**CTHT_0058480 (DNA-directed RNA polymerase subunit), Chaetomium thermophilum**

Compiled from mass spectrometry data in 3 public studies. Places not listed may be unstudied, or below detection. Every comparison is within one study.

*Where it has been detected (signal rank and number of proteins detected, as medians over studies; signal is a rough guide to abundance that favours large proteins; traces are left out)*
- mycelium | rank 690 of 3700 (1 study)
- cultured cells | rank 1200 of 5000 (1 study)

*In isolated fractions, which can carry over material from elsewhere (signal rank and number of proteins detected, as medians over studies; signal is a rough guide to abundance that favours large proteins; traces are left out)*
- cultured cells, high-molecular-weight SEC fractions | rank 340 of 3000 (1 study)